**Rhodotorula toruloides RHTO_01329 – Triosephosphate isomerase**

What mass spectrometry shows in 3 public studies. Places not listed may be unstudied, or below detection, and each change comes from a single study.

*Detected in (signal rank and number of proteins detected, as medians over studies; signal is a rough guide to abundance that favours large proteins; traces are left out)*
* cultured cells  rank 160 of 2800 (3 studies, 130 to 240)

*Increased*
* 120 h stationary phase vs 48 h exponential phase — Rhodotorula toruloides cells grown on xylose in batch bioreactors — 1.6-fold (n=3)
* 168 h late stationary phase vs 48 h exponential phase — Rhodotorula toruloides cells grown on xylose in batch bioreactors — 1.6-fold (n=3)
* adapted strain with 20 mmol/L H2O2 (171 h) vs parental strain without H2O2 (168 h), both in late stationary phase — Rhodotorula toruloides cells grown on xylose in batch bioreactors — 1.6-fold (n=3)